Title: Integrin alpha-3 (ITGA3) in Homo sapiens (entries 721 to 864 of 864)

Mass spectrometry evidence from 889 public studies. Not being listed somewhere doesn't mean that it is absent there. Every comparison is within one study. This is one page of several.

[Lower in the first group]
human neocortex-derived neuroepithelial stem cell cultures; 60 days of differentiation vs undifferentiated stem cells: 3.4× (n=3)
human neocortex-derived neuroepithelial stem cell cultures; 90 days of differentiation vs undifferentiated stem cells: 5.3× (n=3)
normal human epidermal keratinocytes cultured from neonatal foreskin; Q-VD-OPh vs DMSO vehicle: 1.8× (n=3)
laser-microdissected epithelial cells from human fallopian tube lesions and high-grade serous carcinoma; STIL vs FOXJ1-negative epithelium: 1.5× (n=8)
patient-derived GNS166 glioma stem cells cultured as adherent neural stem cell cultures; 5 µM FRB44 vs untreated: 1.9× (n=4)
patient-derived GNS166 glioma stem cells cultured as adherent neural stem cell cultures; 5 µM FRB56 vs untreated: 2.3× (n=4)
human HCT116 colorectal cancer cells; BRG1 knockout after 8 months vs early time point: 1.9× (n=2)
human HCT116 cells; indisulam (24 h) vs DMSO: 1.6× (n=6)
human HCT116 colorectal cancer cells; CSC-enriched spheroids in serum-free 3D culture vs adherent parental cells in serum-containing medium: 2.7× (n=3)
mitoplasts from human HEK293 cells; ATPAF1, ATPAF2 and FMC1 triple knockout vs wild type: 1.5× (n=2)
extracellular vesicles from human HEK-293T cells; TSPAN3 overexpression vs CD63 overexpression: 1.6× (n=3)
hepatic progenitor cells (day 9 of differentiation) derived from human embryonic stem cells; HNF4A SUMO consensus motif mutant (K365R, D367A) vs wild type, at day 9: 3.8× (n=4)
immature hepatocytes (day 16 of differentiation) derived from human embryonic stem cells; HNF4A DNA-binding domain deletion vs wild type, at day 16: 3.7× (n=4)
human embryonic stem cell-derived skeletal muscle myotubes (GENEA016 line) differentiated in culture; testosterone, follistatin and myokine cocktail combined vs untreated: 1.9× (n=3)
human HFFF-TERT fibroblasts, cell-surface glycoprotein enrichment; vaccinia virus infection (18 h) vs mock: 1.5× (n=2)
human HT-1080 fibrosarcoma cells; elesclomol with CuCl2 vs vehicle (DMSO): 1.4× (n=3)
H9 human embryonic stem cells differentiating into induced neurons by NGN2 induction; day 8 vs day 0 of neuronal differentiation: 2.9× (n=2)
H9 human embryonic stem cells differentiating into induced neurons by NGN2 induction; day 10 vs day 0 of neuronal differentiation: 3.3× (n=2)
H9 human embryonic stem cells differentiating into induced neurons by NGN2 induction; day 12 vs day 0 of neuronal differentiation: 2.1× (n=2)
human induced pluripotent stem cells 201B7 vs human dermal fibroblasts HDF1388 in culture; iPSC 201B7 vs parental dermal fibroblasts: 21× (n=3)
infrarenal abdominal aorta tissue from human adults; aneurysm tissue without thrombus vs control aorta: 5.3× (n=5)
intestinal biopsies (ileum or colon) from newly diagnosed, treatment-naive patients and healthy controls; Crohn's disease vs healthy control: 2.4× (n=67)
human KOLF2.1J iPSCs differentiated into neurons in culture; day 3 of neuronal differentiation vs undifferentiated iPSCs: 2.4× (n=5)
iPSC-derived kidney organoids at day 20 of differentiation; hypoxia (1% O2, 48 h) vs normoxia at day 20: 1.7× (n=4)
kidney organoids differentiated from human induced pluripotent stem cells; day 34 vs day 22 of differentiation: 4.5× (n=3)
immortalized human KM155C25 skeletal muscle satellite cells; differentiation day 4 (96 h) vs proliferating myoblasts (day -1): 1.4× (n=3)
fresh-frozen tumour tissue from patients with liver or bile duct cancers; hepatocellular carcinoma vs intrahepatic cholangiocarcinoma on normal liver: 3.1× (n=6)
lung tissue biopsies from adult patients; idiopathic pulmonary fibrosis vs control: 2.8× (n=11)
lung tissue of non-small cell lung cancer patients; lung tumor vs normal tumor-adjacent tissue: 3.6× (n=25)
airway cells laser-microdissected from human lung tissue sections; fibrotic uninvolved airways vs non-fibrotic control airways: 6.4× (n=6)
airway cells laser-microdissected from human lung tissue sections; fibrotic honeycomb airways vs non-fibrotic control airways: 6.1× (n=6)
early-stage non-small cell lung cancer tumours; squamous cell carcinoma vs adenocarcinoma: 1.4× (n=32)
early-stage non-small cell lung cancer tumours; large cell neuroendocrine carcinoma vs adenocarcinoma: 1.5× (n=10)
primary non-small cell lung tumours from patients; squamous cell carcinoma vs adenocarcinoma: 2.4× (n=24)
human MCF7 breast cancer cells; STARD7 shRNA knockdown vs control shRNA: 1.7× (n=3)
human MCF7 breast cancer cells; tamoxifen-resistant (TAMR) vs parental, both serum-starved and unstimulated: 1.5× (n=3)
human MCF7 breast cancer cells; tamoxifen-resistant (TAMR) cells with 4-hydroxytamoxifen vs parental cells in normal medium: 1.7× (n=3)
human MM.1S multiple myeloma cells; YKL-06-102 (24 h) vs DMSO: 1.5× (n=2)
primary human myotubes differentiated in culture from skeletal muscle myoblasts in serum-free medium; day 10 vs day 1 of differentiation, without IGF1: 2× (n=4)
primary human myotubes differentiated in culture from skeletal muscle myoblasts in serum-free medium; day 10 vs day 1 of differentiation, with IGF1: 2.4× (n=4)
human high-grade serous ovarian cancer cells; MEK inhibitor (72 h) vs DMSO: 1.7× (n=3)
human PaTu-8902 pancreatic cancer cells; 500 nM brequinar (7 days) vs DMSO: 1.4× (n=3)
human PaTu-8902 pancreatic cancer cells; 5 uM brequinar (7 days) vs DMSO: 2.6× (n=3)
human PC-3 prostate cancer cells; long-term zinc treatment vs untreated: 3.5× (n=3)
laser-microdissected cells from formalin-fixed prostate tissue of a patient with signet ring cell carcinoma; signet ring carcinoma cells vs non-cancerous epithelial cells: 2.2× (n=3)
human PSN1 pancreatic cancer cells; JNJ-64619178 plus indisulam (96 h) vs DMSO: 4.1× (n=8)
human ReNcell neural stem cells differentiated into neurons; day 3 vs day 0 of neuronal induction, 2D culture: 1.6× (n=2)
human ReNcell neural stem cells differentiated into neurons; day 8 vs day 0 of neuronal induction, 2D culture: 2.2× (n=2)
human ReNcell neural stem cells differentiated into neurons; day 18 vs day 0 of neuronal induction, 2D culture: 1.6× (n=2)
human RPE1 cells arrested in G1 with palbociclib; palbociclib alone (enlarged) vs palbociclib plus Torin1 for 6 days: 1.4× (n=3)
human RWPE-1 benign prostate epithelial cells; KSFM vs MEM culture medium in RWPE-1 cells: 1.8× (n=3)
in vitro differentiated human SGBS adipocytes; 10 µM TBBPS vs DMSO (4 days): 1.7× (n=4)
in vitro differentiated human SGBS adipocytes; rosiglitazone vs DMSO (8 days): 1.6× (n=3)
in vitro differentiated human SGBS adipocytes; 10 µM TBBPS vs DMSO (8 days): 1.8× (n=4)
in vitro differentiated human SGBS adipocytes; 10 µM TCBPS vs DMSO (8 days): 1.7× (n=4)
human SKOV3-IP1 ovarian cancer cells; 500 nM decitabine vs untreated: 1.9× (n=3)
human SW620 colorectal adenocarcinoma cells vs human SW480 colorectal adenocarcinoma cells; SW620 vs SW480 cells: 2.4× (n=3)
human U-2 OS osteosarcoma cells; CPSF6 knockdown vs non-silencing control, both at 37 °C: 1.7× (n=4)
human U-2 OS osteosarcoma cells; 32 °C vs 37 °C in non-silencing control cells: 1.8× (n=4)
urine of people in living kidney transplantation; recipients 4 weeks after transplantation vs donors before transplantation: 1.7× (n=23)
uterine fibroid tissue from women undergoing surgery vs uterine myometrium tissue from women undergoing surgery for uterine fibroids; fibroid vs myometrium: 1.6× (n=39)

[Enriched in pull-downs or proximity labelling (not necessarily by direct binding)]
streptavidin pull-downs from human 16HBE bronchial epithelial cells; CAR-BirA BioID vs control construct: quantified only in CAR-BirA (n=4)
anti-HA pull-downs from human A375 melanoma cells; HA-EDEM2 pull-down vs empty vector pull-down: 20× (n=3)
lipid pull-downs from human A549 cells fed with photoactivatable clickable sphingosine; UV-crosslinked biotinylated lipid pull-down (light channel) vs non-irradiated control: 3.6× (n=3)
lipid pull-downs from human A549 cells fed with photoactivatable clickable sphingosine; UV-crosslinked biotinylated lipid pull-down (heavy channel) vs non-irradiated control: 4.9× (n=3)
streptavidin pull-downs of biotinylated proteins from CD9-knockout human A549 lung epithelial cells; CD9-TurboID vs cytosolic TurboID, 30 min biotin: quantified only in CD9 uninfected 30 min (n=3)
streptavidin pull-downs of biotinylated proteins from CD9-knockout human A549 lung epithelial cells; CD9-TurboID vs cytosolic TurboID, 60 min biotin: quantified only in CD9 uninfected 60 min (n=3)
streptavidin pull-downs of biotinylated proteins from CD9-knockout human A549 lung epithelial cells; CD9-TurboID vs cytosolic TurboID, 240 min biotin: quantified only in CD9 uninfected 240 min (n=3)
anti-FLAG pull-downs from human AC16 cardiomyocytes; FLAG-PLIN5 pull-down vs FLAG-β-Gal pull-down: quantified only in PLIN5 wt IP (n=3)
anti-FLAG pull-downs from human AC16 cardiomyocytes; FLAG-PLIN5(Δ461-463) pull-down vs FLAG-β-Gal pull-down: quantified only in PLIN5 Δ461-463 IP (n=3)
streptavidin pull-downs of surface proximity-biotinylated proteins from human BLM melanoma cells; anti-PD-L1 proximity biotinylation pull-down vs IgG1 isotype control: 4.7× (n=3)
antibody pull-downs from live cultured human cells; 2E7 antibody pull-down vs control IgG pull-down, both with in situ crosslinking: quantified only in 2E7 crosslinked (n=2)
avidin pull-downs from cultured human epithelial cells surface-labelled on ice; furan-biotin BF with NBS oxidation vs DMSO only: quantified only in BF + NBS (n=3)
avidin pull-downs from cultured human epithelial cells surface-labelled on ice; furan-biotin BF6 with NBS oxidation vs DMSO only: quantified only in BF6 + NBS (n=3)
extracellular vesicles from primary human dermal fibroblasts cultured in serum-free medium vs conditioned medium of primary human dermal fibroblasts cultured in serum-free medium; extracellular vesicles vs conditioned medium: quantified only in DF vesicles (n=3)
neutravidin pull-downs of clicked probe-labeled proteins from human epithelial cancer cells; x-alk-TA probe with UV vs without UV: 8.4× (n=4)
anti-HA pull-downs from human glioblastoma cells; CD47 pull-down vs control vector: 4.3× (n=3)
immunoprecipitates from human HCT116 colon carcinoma cells; anti-p62 immunoprecipitation vs IgG control, tetrasomy 5 cells with DMSO: quantified only in 5/4 p62 DMSO (n=4)
BirA*-FLAG bait BioID streptavidin pull-downs from human Flp-In T-REx 293 cells; Kir2.1 wild-type BioID vs transmembrane control BioID: quantified only in Kir2.1 WT (n=3)
cell surface of human 293T cells; biotinylated glycoproteins vs non-biotinylated background, parental cells: 620× (n=4)
cell surface of human 293T cells; biotinylated glycoproteins vs non-biotinylated background, TECPR2 mutant cells: 2900× (n=4)
acyl-biotin exchange pull-downs from human umbilical vein endothelial cells (HUVEC); hydroxylamine-treated vs no-hydroxylamine control, oleic acid-treated cells: 12× (n=2)
anti-GFP pull-downs from human MCF-7 cells overexpressing GFP-tagged proteins vs anti-GFP pull-downs from human MCF-7 cells overexpressing GFP; GFP-TSPN6 pull-down vs GFP alone: quantified only in GFP-TSPN6 (n=4)
streptavidin pull-downs of biotinylated proteins from human MRC-5/hTERT lung fibroblasts expressing TurboID fusions; TYK2-TurboID vs TurboID-GFP-NES, no IFN-α2: 41× (n=3)
streptavidin pull-downs of biotinylated proteins from human MRC-5/hTERT lung fibroblasts expressing TurboID fusions; TYK2-TurboID vs TurboID-GFP-NES, both with IFN-α2 for 20 min: 75× (n=3)
surface-biotinylated proteins from human NCH82 glioblastoma cells; biotin-labelled surface pull-down vs no-biotin control: quantified only in NCH82 biotin (n=3)
streptavidin pull-downs of newly synthesized extracellular matrix proteins from human NCI-H358 lung carcinoma cells grown in decellularized rat lung scaffolds; Ac4GalNAz-labelled pull-down vs vehicle (DMSO) pull-down: 25× (n=3)
streptavidin pull-downs from patient-derived glioblastoma culture U3047MG; endocytosed biotinylated capture vs control capture, hypoxia: 6.4× (n=3)
streptavidin pull-downs from human RCC4 clear cell renal carcinoma cells expressing TurboID fusions; HILPDA-TurboID pull-down vs NES-TurboID pull-down: 42× (n=2)
NeutrAvidin pull-downs from polarized human T84 cell monolayers on transwell inserts; basolateral biotinylated pull-down vs non-biotinylated background: 6.3× (n=4)
streptavidin pull-downs from human U87MG glioma cells; surface-biotinylated capture vs control capture, normoxia: 62× (n=3)
streptavidin pull-downs from human U87MG glioma cells; surface-biotinylated capture vs control capture, hypoxia: 68× (n=3)
streptavidin pull-downs from human U87MG glioma cells; endocytosed biotinylated capture vs control capture, normoxia: 28× (n=3)
streptavidin pull-downs from human U87MG glioma cells; endocytosed biotinylated capture vs control capture, hypoxia: 42× (n=3)
streptavidin pull-downs of biotin-phenol-labeled proteins from human UW228 medulloblastoma cells expressing FRS2 fusions; FRS2-APEX2 pull-down vs FRS2-mNeonGreen no-APEX control, in serum-free medium: 5.4× (n=3)

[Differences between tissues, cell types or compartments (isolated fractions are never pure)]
Homo sapiens; embryonal carcinoma cells vs foreskin fibroblasts: 2.3× lower (n=3)
archival FFPE triple-negative breast cancer tissue, laser-microdissected cellular neighborhoods; immune-enriched vs tumor-enriched cellular neighborhood: 5.5× lower (n=4)
Homo sapiens cardiac progenitor cells extracellular vesicles; P1 subpopulation vs unfractionated bulk sEVs: 2.3× higher (n=4)
Homo sapiens cardiac progenitor cells extracellular vesicles; P2 subpopulation vs unfractionated bulk sEVs: 1.7× higher (n=4)
small extracellular vesicles from human cardiac progenitor cell cultures, SEC-separated; P3 vs P2 subpopulation: 2.6× lower (n=4)
cortical brain tissue of healthy adult humans; isolated cerebral vessels vs bulk cortical tissue: 22× higher (n=4)
Homo sapiens; cultured fibroblasts vs cultured keratinocytes: 2.8× lower (n=5)
conditioned medium of human DiFi colorectal cancer cells; exomeres vs extracellular vesicle pellet, 2D culture: quantified only in EV pellet 2D (n=3)
conditioned medium of human DiFi colorectal cancer cells; supermeres vs extracellular vesicle pellet, 2D culture: quantified only in EV pellet 2D (n=3)
conditioned medium of human DiFi colorectal cancer cells grown in a 3D hollow-fiber bioreactor; non-vesicular fraction vs small EVs: quantified only in Small EVs (n=4)
Homo sapiens; embryonic stem cells vs foreskin fibroblasts: quantified only in Fibroblasts (n=3)
Homo sapiens; fibroblasts vs embryonic stem cells: 5× higher (n=3)
laser-capture microdissected formalin-fixed lung tissue from humans; fibroblastic foci vs IPF alveoli: 3.4× lower (n=12)
Homo sapiens; fibroblasts vs iPSCs: 9.7× higher (n=3)
Homo sapiens; foreskin fibroblasts vs H9 embryonic stem cells: 3.8× higher (n=3)
Homo sapiens; foreskin fibroblasts vs HS980 embryonic stem cells: 3.4× higher (n=3)
Homo sapiens foreskin fibroblasts; nuclear vs cytoplasmic fraction, mock-infected: 1.7× lower (n=3)
Homo sapiens HBMEC/ciB cells; plasma membrane vs crude membrane in HBMEC/ciB cells: 1.6× higher (n=3)
Homo sapiens plasma membrane; HBMEC/ciB vs hCMEC/D3 plasma membrane: 4.3× lower (n=3)
Homo sapiens hCMEC/D3 cells; plasma membrane vs crude membrane in hCMEC/D3 cells: 1.6× higher (n=3)
Homo sapiens; immortalized HCMEC/D3 cells vs primary HBMVEC: 2.5× higher (n=3)
Homo sapiens; HCT116 vs HCT15 cells, both with BSA vehicle: 2.3× higher (n=6)
Homo sapiens; HLE cells vs PH5CH hepatocytes: 2.7× higher (n=3)
Homo sapiens; HUVECs vs iPSCs: 7.8× higher (n=3)
Homo sapiens; KURAMOCHI vs OVSAHO cells: 7.9× higher (n=6)
Homo sapiens; KURAMOCHI vs NIHOVCAR3 cells: 2.9× higher (n=6)
Homo sapiens; KURAMOCHI vs CAOV3 cells: 3.5× lower (n=6)
Homo sapiens extracellular vesicles; MDA-MB-231 exosomes vs MCF7 exosomes: 5.2× higher (n=4)
serum-free conditioned medium of human MRC5 lung fibroblasts; extracellular vesicle fraction vs soluble factor fraction: 29× higher (n=5)
Homo sapiens; SCC-25 cells vs HSC-6 cells: 2.4× higher (n=3)
human SW480 colorectal cancer cells; small extracellular vesicles vs cell lysate: quantified only in SW480 sEV (n=3)
human SW480 colorectal cancer cells; large extracellular vesicles vs cell lysate: quantified only in SW480 lEV (n=3)
Homo sapiens; fibroblast-like synoviocytes vs mesenchymal stromal cells: 11× lower (n=5)
Homo sapiens trophectoderm stem cells; extracellular vesicles vs whole cell lysate: 70× higher (n=6)

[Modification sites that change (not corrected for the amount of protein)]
K1038 ubiquitination (GlyGly-Lys) (P26006): human A549-ACE2 cells; SARS-CoV-2 infection (24 h) vs mock: quantified only in SARS-CoV-2 24 h (n=4)
S1042 phosphorylation (P26006): human 5637 bladder cancer cells; hypoxia and glucose deprivation vs normoxia and glucose-replete: 1.8× higher (n=3)
S1042 phosphorylation (P26006): human A549 cells; HBSS starvation (1 h) vs fed DMEM: 1.7× higher (n=6)
S1042 phosphorylation (P26006): human OVCAR5 ovarian cancer cells; cisplatin for 24 h vs untreated, V5 control cells: 2.5× lower (n=4)
S1042 phosphorylation (P26006): human OVCAR5 ovarian cancer cells; cisplatin for 24 h vs untreated, V5-CT45 cells: 3.9× lower (n=4)
S1042 phosphorylation (P26006): human PANC-1 pancreatic carcinoma cells; vvDD-IL2 vaccinia virus infection vs mock: 1.3× lower (n=4)
S1042 phosphorylation (P26006): human retinal pigment epithelial cells; USP7 inhibitor (2 h) vs untreated: 1.8× higher (n=3)
S1042 phosphorylation (P26006): human retinal pigment epithelial cells; USP7 inhibitor (4 h) vs untreated: 1.7× higher (n=2)
S1042 phosphorylation (P26006): human retinal pigment epithelial cells; okadaic acid vs untreated: 1.9× higher (n=3)
S1042 phosphorylation (P26006): human RPE1 epithelial cells; DYRK1B-SFB overexpression (doxycycline, 36 h) vs DYRK1B control line: 1.7× higher (n=2)
T1044 phosphorylation (P26006): human RPE1 epithelial cells; DYRK1B-SFB overexpression (doxycycline, 36 h) vs DYRK1B control line: 2× higher (n=2)
T1048 phosphorylation (P26006): human pancreatic ductal adenocarcinoma cells; copanlisib plus subasumstat (24 h) vs vehicle control (24 h): 2× higher (n=3)
T1048 phosphorylation (P26006): human RPE1 epithelial cells; DYRK1B-SFB overexpression (doxycycline, 36 h) vs DYRK1B control line: 1.3× lower (n=2)
T1048 phosphorylation (P26006): human RPE-1 retinal pigment epithelial cells; DYRK1A(WT)-SFB overexpression vs parental: 1.6× higher (n=4)
T1048 phosphorylation (P26006): human RPE-1 retinal pigment epithelial cells; kinase-dead DYRK1A(K188R)-SFB vs wild-type DYRK1A-SFB overexpression: 1.7× lower (n=4)